Title: Lnp, Limb and neural patterns in Rattus norvegicus

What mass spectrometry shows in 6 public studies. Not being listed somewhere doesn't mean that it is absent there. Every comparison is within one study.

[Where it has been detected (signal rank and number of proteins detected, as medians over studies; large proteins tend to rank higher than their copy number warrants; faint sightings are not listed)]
R28 cells  #1300 of 4200 (1 study)
oligodendrocyte precursor cells  #1300 of 3400 (1 study)
neurointermediate lobe of pituitary  #3100 of 7800 (1 study)
cardiomyocytes  #2900 of 5500 (1 study)

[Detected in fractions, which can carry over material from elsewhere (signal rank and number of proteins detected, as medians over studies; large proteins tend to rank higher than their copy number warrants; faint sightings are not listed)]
L6 myoblasts, membranes  #590 of 6200 (1 study)

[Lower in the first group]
3 days of differentiation vs undifferentiated myoblasts [membrane-enriched fraction of rat L6 myoblast cell line differentiated into myotubes]: 1.6x (n=3)
7-day myotubes vs undifferentiated myoblasts [membrane-enriched fraction of rat L6 myoblast cell line differentiated into myotubes]: 1.4x (n=3)

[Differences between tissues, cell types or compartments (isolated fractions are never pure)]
synaptic vesicle fraction vs synaptosome fraction [Rattus norvegicus brain]: 1.7x higher (n=3)